**LOC100274227 – 40S ribosomal protein S7 in Zea mays**

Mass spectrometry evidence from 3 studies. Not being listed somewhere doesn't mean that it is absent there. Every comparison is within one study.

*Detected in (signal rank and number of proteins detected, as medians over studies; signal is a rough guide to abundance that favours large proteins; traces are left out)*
- leaf; rank 870 of 1600 (2 studies, 720 to 1000)
- root; rank 1000 of 2200 (1 study)

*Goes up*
- leaves of popcorn maize seedlings of the osmotic-tolerant inbred line 1824-2; PEG osmotic stress vs control in tolerant line: 2.4× (n=3)
- leaves of popcorn maize seedlings of the osmotic-sensitive inbred line 1877-3; PEG osmotic stress vs control in sensitive line: 5.1× (n=3)